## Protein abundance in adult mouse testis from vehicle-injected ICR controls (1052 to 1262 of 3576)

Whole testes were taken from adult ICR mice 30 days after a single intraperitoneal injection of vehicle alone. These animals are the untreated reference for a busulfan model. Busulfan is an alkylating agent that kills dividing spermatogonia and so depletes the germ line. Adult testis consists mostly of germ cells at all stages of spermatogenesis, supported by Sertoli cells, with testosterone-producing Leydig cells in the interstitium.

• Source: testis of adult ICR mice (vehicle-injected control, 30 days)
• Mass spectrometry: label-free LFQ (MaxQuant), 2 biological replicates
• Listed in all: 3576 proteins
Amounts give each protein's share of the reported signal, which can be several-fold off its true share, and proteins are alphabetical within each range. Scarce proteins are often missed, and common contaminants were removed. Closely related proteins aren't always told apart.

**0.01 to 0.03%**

| Gene name | Description |
| --- | --- |
| Abcd3 | ATP-binding cassette sub-family D member 3 |
| Abhd6 | Monoacylglycerol lipase ABHD6 |
| Acad8 | Isobutyryl-CoA dehydrogenase, mitochondrial |
| Acin1 | Apoptotic chromatin condensation inducer in the nucleus |
| Acox3 | Peroxisomal acyl-coenzyme A oxidase 3 |
| Acr | Acrosin |
| Actr2 | Actin-related protein 2 |
| Adk | Adenosine kinase |
| Agpat3 | 1-acyl-sn-glycerol-3-phosphate acyltransferase gamma |
| Ahsa1 | Activator of 90 kDa heat shock protein ATPase homolog 1 |
| Akr7a2 | Aflatoxin B1 aldehyde reductase member 2 |
| Aldh4a1 | Delta-1-pyrroline-5-carboxylate dehydrogenase, mitochondrial |
| Anxa4 | Annexin A4 |
| Apex1 | DNA repair nuclease/redox regulator APEX1 |
| Arpc2 | Actin-related protein 2/3 complex subunit 2 |
| Arpc4 | Actin-related protein 2/3 complex subunit 4 |
| Asah1 | Acid ceramidase |
| Asl | Argininosuccinate lyase |
| Atp6v1h | V-type proton ATPase subunit H |
| Bcap29 | B-cell receptor-associated protein 29 |
| Blvra | Biliverdin reductase A |
| Btaf1 | B-TFIID TATA-box binding protein associated factor 1 |
| Btf3l4 | Transcription factor BTF3 homolog 4 |
| C1qbp | Complement component 1 Q subcomponent-binding protein, mitochondrial |
| Ca2 | Carbonic anhydrase 2 |
| Cadm1 | Cell adhesion molecule 1 |
| Calr3 | Calreticulin-3 |
| Caprin1 | Caprin-1 |
| Capza2 | F-actin-capping protein subunit alpha-2 |
| Cav1 | Caveolin-1 |
| Cavin1 | Caveolae-associated protein 1 |
| Cbr2 | Carbonyl reductase [NADPH] 2 |
| Cbx3 | Chromobox protein homolog 3 |
| Ccdc136 | Coiled-coil domain-containing protein 136 |
| Ccdc40 | Coiled-coil domain-containing protein 40 |
| Cdc37 | Hsp90 co-chaperone Cdc37 |
| Cdc42bpb | Serine/threonine-protein kinase MRCK beta |
| Cfap20 | Cilia- and flagella-associated protein 20 |
| Chdh | Choline dehydrogenase, mitochondrial |
| Chmp4b | Charged multivesicular body protein 4b |
| Ckap5 | Cytoskeleton-associated protein 5 |
| Clic4 | Chloride intracellular channel protein 4 |
| Cops6 | COP9 signalosome complex subunit 6 |
| Coro1b | Coronin-1B |
| Coro1c | Coronin-1C |
| Cox17 | Cytochrome c oxidase copper chaperone |
| Cpq | Carboxypeptidase Q |
| Crabp1 | Cellular retinoic acid-binding protein 1 |
| Crisp2 | Cysteine-rich secretory protein 2 |
| Csnk1a1 | Casein kinase I isoform alpha |
| Cstb | Cystatin-B |
| Ddx46 | Probable ATP-dependent RNA helicase DDX46 |
| Decr1 | 2,4-dienoyl-CoA reductase [(3E)-enoyl-CoA-producing], mitochondrial |
| Dhrs1 | Dehydrogenase/reductase SDR family member 1 |
| Diaph2 | Protein diaphanous homolog 2 |
| Dnm1l | Dynamin-1-like protein |
| Dpysl4 | Dihydropyrimidinase-related protein 4 |
| Dtd2 | D-aminoacyl-tRNA deacylase 2 |
| Dtymk | Thymidylate kinase |
| Eif1ax/Eif1a | Eukaryotic translation initiation factor 1A, X-chromosomal |
| Eif3c | Eukaryotic translation initiation factor 3 subunit C |
| Eif3e | Eukaryotic translation initiation factor 3 subunit E |
| Eif3f | Eukaryotic translation initiation factor 3 subunit F |
| Eif3g | Eukaryotic translation initiation factor 3 subunit G |
| Eif3h | Eukaryotic translation initiation factor 3 subunit H |
| Eif4b | Eukaryotic translation initiation factor 4B |
| Eif4g2 | Eukaryotic translation initiation factor 4 gamma 2 |
| Eif6 | Eukaryotic translation initiation factor 6 |
| Eps15 | Epidermal growth factor receptor substrate 15 |
| Espn | Espin |
| Fam118b | Protein FAM118B |
| Fam162a | Protein FAM162A |
| Fau | Ubiquitin-like FUBI-ribosomal protein eS30 fusion protein |
| Fkbp2 | Peptidyl-prolyl cis-trans isomerase FKBP2 |
| G3bp1 | Ras GTPase-activating protein-binding protein 1 |
| G6pdx | Glucose-6-phosphate 1-dehydrogenase X |
| Galk1 | Galactokinase |
| Get3 | ATPase GET3 |
| Gfpt1 | Glutamine--fructose-6-phosphate aminotransferase [isomerizing] 1 |
| Glg1 | Golgi apparatus protein 1 |
| Gm14632 | Predicted gene 10058 |
| Gm2a | Ganglioside GM2 activator |
| Gorasp2 | Golgi reassembly-stacking protein 2 |
| Grhpr | Glyoxylate reductase/hydroxypyruvate reductase |
| Guk1 | Guanylate kinase |
| H2ab1 | Histone H2A-Bbd type 1 |
| Hars1 | Histidine--tRNA ligase, cytoplasmic |
| Hnrnph3 | Heterogeneous nuclear ribonucleoprotein H3 |
| Hnrnpr | Heterogeneous nuclear ribonucleoprotein Q |
| Hnrnpul2 | Heterogeneous nuclear ribonucleoprotein U-like protein 2 |
| Hook1 | Protein Hook homolog 1 |
| Hprt1 | Hypoxanthine-guanine phosphoribosyltransferase |
| Hsbp1 | Heat shock factor-binding protein 1 |
| Hsd17b11 | Estradiol 17-beta-dehydrogenase 11 |
| Hspbp1 | Hsp70-binding protein 1 |
| Ighg1 | Ig gamma-1 chain C region secreted form |
| Impdh2 | Inosine-5'-monophosphate dehydrogenase 2 |
| Itih4 | Inter alpha-trypsin inhibitor, heavy chain 4 |
| Jpt1 | Jupiter microtubule associated homolog 1 |
| Kif2a | Kinesin-like protein KIF2A |
| Kif3a | Kinesin-like protein KIF3A |
| Kif3b | Kinesin-like protein KIF3B |
| Kpna3 | Importin subunit alpha-4 |
| Lig3 | DNA ligase 3 |
| Lman1 | Protein ERGIC-53 |
| Luc7l2 | Putative RNA-binding protein Luc7-like 2 |
| Lypla1 | Acyl-protein thioesterase 1 |
| Magohb/Magoh | Protein mago nashi homolog 2 |
| Man2b2 | Epididymis-specific alpha-mannosidase |
| Marcks | Myristoylated alanine-rich C-kinase substrate |
| Mat2a | S-adenosylmethionine synthase isoform type-2 |
| Mdc1 | Mediator of DNA damage checkpoint protein 1 |
| Me2 | NAD-dependent malic enzyme, mitochondrial |
| Mthfd1 | C-1-tetrahydrofolate synthase, cytoplasmic |
| Mtpn | Myotrophin |
| Nae1 | NEDD8-activating enzyme E1 regulatory subunit |
| Naglu | Alpha-N-acetylglucosaminidase |
| Nap1l1 | Nucleosome assembly protein 1-like 1 |
| Ndufa10 | NADH dehydrogenase [ubiquinone] 1 alpha subcomplex subunit 10, mitochondrial |
| Ndufa8 | NADH dehydrogenase [ubiquinone] 1 alpha subcomplex subunit 8 |
| Ngly1 | Peptide-N(4)-(N-acetyl-beta-glucosaminyl)asparagine amidase |
| Nipsnap2 | Protein NipSnap homolog 2 |
| Nudt21 | Cleavage and polyadenylation specificity factor subunit 5 |
| Numa1 | Nuclear mitotic apparatus protein 1 |
| Nup93 | Nuclear pore complex protein Nup93 |
| Oat | Ornithine aminotransferase, mitochondrial |
| Orm1/Orm2 | Alpha-1-acid glycoprotein 1 |
| Pabpn1 | Polyadenylate-binding protein 2 |
| Pafah1b2 | Platelet-activating factor acetylhydrolase IB subunit alpha2 |
| Paics | Bifunctional phosphoribosylaminoimidazole carboxylase/phosphoribosylaminoimidazole succinocarboxamide synthetase |
| Pask | PAS domain-containing serine/threonine-protein kinase |
| Pbk | Lymphokine-activated killer T-cell-originated protein kinase |
| Pbp2 | Phosphatidylethanolamine-binding protein 2 |
| Pcna | Proliferating cell nuclear antigen |
| Pdcl2 | Phosducin-like protein 2 |
| Pex14 | Peroxisomal membrane protein PEX14 |
| Pgls | 6-phosphogluconolactonase |
| Pin1 | Peptidyl-prolyl cis-trans isomerase NIMA-interacting 1 |
| Pitrm1 | Presequence protease, mitochondrial |
| Plg | Plasminogen |
| Plin3 | Perilipin-3 |
| Ppa2 | inorganic diphosphatase |
| Ppm1b | Protein phosphatase 1B |
| Prmt5 | Protein arginine N-methyltransferase 5 |
| Prnd | Prion-like protein doppel |
| Prps1l1 | ribose-phosphate diphosphokinase |
| Prss21 | Testisin |
| Prss46 | Serine protease 46 |
| Psma7 | Proteasome subunit alpha type-7 |
| Psmd8 | 26S proteasome non-ATPase regulatory subunit 8 |
| Psme2 | Proteasome activator complex subunit 2 |
| Psme3 | Proteasome activator complex subunit 3 |
| Purb | Transcriptional regulator protein Pur-beta |
| Pygb | Glycogen phosphorylase, brain form |
| Pzp | Pregnancy zone protein |
| Rai14 | Ankycorbin |
| Ralb | Ras-related protein Ral-B |
| Ranbp3 | Ran-binding protein 3 |
| Rangap1 | Ran GTPase-activating protein 1 |
| Rbm22 | Pre-mRNA-splicing factor RBM22 |
| Rnpep | Aminopeptidase B |
| Rps15 | Small ribosomal subunit protein uS19 |
| Rtn3 | Reticulon-3 |
| Rtn4 | Reticulon-4 |
| Sbds | Ribosome maturation protein SBDS |
| Scamp1 | Secretory carrier-associated membrane protein 1 |
| Scpep1 | Retinoid-inducible serine carboxypeptidase |
| Scrn1 | Secernin-1 |
| Sec23a | Protein transport protein Sec23A |
| Sec61a1 | Protein transport protein Sec61 subunit alpha isoform 1 |
| Serpina1b/Serpina1e | Alpha-1-antitrypsin 1-2 |
| Sgta | Small glutamine-rich tetratricopeptide repeat-containing protein alpha |
| Sh3bgrl | Adapter Sh3bgrl |
| Sirt2 | NAD-dependent protein deacetylase sirtuin-2 |
| Slc25a20 | Mitochondrial carnitine/acylcarnitine carrier protein |
| Slmap | Sarcolemmal membrane-associated protein |
| Slxl1 | Slx-like 1 |
| Snd1 | Staphylococcal nuclease domain-containing protein 1 |
| Snrpa1 | U2 small nuclear ribonucleoprotein A' |
| Snrpd1 | Small nuclear ribonucleoprotein Sm D1 |
| SPMIP6 | Sperm microtubule inner protein 6 |
| Srprb | Signal recognition particle receptor subunit beta |
| Srrm2 | Serine/arginine repetitive matrix protein 2 |
| Srsf5 | Serine/arginine-rich splicing factor 5 |
| St6galnac2 | Alpha-N-acetylgalactosaminide alpha-2,6-sialyltransferase 2 |
| Stk39 | STE20/SPS1-related proline-alanine-rich protein kinase |
| Sugp2 | SURP and G-patch domain-containing protein 2 |
| Supt16h | FACT complex subunit SPT16 |
| Sypl1 | Synaptophysin-like protein 1 |
| Tcerg1 | Transcription elongation regulator 1 |
| Tex30 | Testis-expressed protein 30 |
| Thnsl1 | Threonine synthase-like 1 |
| Tm9sf2 | Transmembrane 9 superfamily member 2 |
| Tmed4 | Transmembrane emp24 domain-containing protein 4 |
| Tmpo | Lamina-associated polypeptide 2, isoforms beta/delta/epsilon/gamma |
| Tmsb15l | Thymosin beta 15b like |
| Tmx1 | Thioredoxin-related transmembrane protein 1 |
| Tmx4 | Thioredoxin-related transmembrane protein 4 |
| Tns1 | Tensin-1 |
| Trap1 | Heat shock protein 75 kDa, mitochondrial |
| Trip12 | E3 ubiquitin-protein ligase TRIP12 |
| Tsnax | Translin-associated protein X |
| Ubap2l | Ubiquitin-associated protein 2-like |
| Ube2i | SUMO-conjugating enzyme UBC9 |
| Ube2k | Ubiquitin-conjugating enzyme E2 K |
| Ubqln1 | Ubiquilin-1 |
| Uqcrq | Cytochrome b-c1 complex subunit 8 |
| Usp47 | Ubiquitin carboxyl-terminal hydrolase 47 |
| Usp48 | Ubiquitin carboxyl-terminal hydrolase 48 |
| Wnk1 | Serine/threonine-protein kinase WNK1 |
| Zng1 | Zinc-regulated GTPase metalloprotein activator 1 |